== Aflatoxin B1 aldehyde reductase member 2 (H671_2g6290), Cricetulus griseus ==

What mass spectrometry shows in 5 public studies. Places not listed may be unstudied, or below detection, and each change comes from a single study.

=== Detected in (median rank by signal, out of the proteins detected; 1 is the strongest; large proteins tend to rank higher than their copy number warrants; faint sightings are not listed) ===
  CHO-K1 cells  #720 of 3700 (4 studies, 470 to 2100)
  CHO cells  #560 of 1100 (1 study)
  CHO-K1GS cells  #2000 of 4700 (1 study)

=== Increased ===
  day 7 vs day 3 of fed-batch cultivation — CHO-K1 cells from 2 L bioreactor fed-batch cultivations — 2.1x (n=3)
  stationary phase (168 h) vs exponential growth phase (96 h) — non-antibody-producing CHO-K1GS cells grown in shake-flask culture — 1.5x (n=4)